Trypanosoma cruzi Present in the outer mitochondrial membrane proteome 6 (Tc00.1047053506147.80) [Q4DT99]

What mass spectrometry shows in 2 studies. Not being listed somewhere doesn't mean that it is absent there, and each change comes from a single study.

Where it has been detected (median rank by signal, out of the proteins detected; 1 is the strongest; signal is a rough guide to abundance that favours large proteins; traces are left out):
- cultured cells [no. 870 of 1900 (1 study)]
- amastigotes [no. 2500 of 4700 (1 study)]

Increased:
- amastigote vs epimastigote stage [Trypanosoma cruzi CL Brener parasites]: 7.3× (n=8)